prp-39 (Pre-mRNA-processing factor 39) in Caenorhabditis elegans

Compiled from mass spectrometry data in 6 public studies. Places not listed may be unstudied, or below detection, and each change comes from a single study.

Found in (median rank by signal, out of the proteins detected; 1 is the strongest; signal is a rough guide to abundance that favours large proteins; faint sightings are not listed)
- embryo: no. 1200 of 1900 (1 study)
- whole organism: no. 2900 of 5200 (2 studies, 2900 to 3000)
- whole animal: no. 3200 of 5500 (2 studies, 3100 to 3300)

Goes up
- day 6 vs day 0, wild type [insoluble protein aggregates from Caenorhabditis elegans]: 3.8-fold (n=3)